Bos taurus NT5C 5, 3-nucleotidase, cytosolic

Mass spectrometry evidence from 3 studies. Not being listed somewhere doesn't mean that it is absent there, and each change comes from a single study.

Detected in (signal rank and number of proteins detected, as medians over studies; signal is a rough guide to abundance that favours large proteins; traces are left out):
* myoblasts; #2400 of 4800 (1 study)
* submandibular gland; #2100 of 3100 (1 study)

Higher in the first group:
* estrous cycle day 8-12 vs day 5-7 — corpus luteum of German Fleckvieh dairy cows — 2.2× (n=8)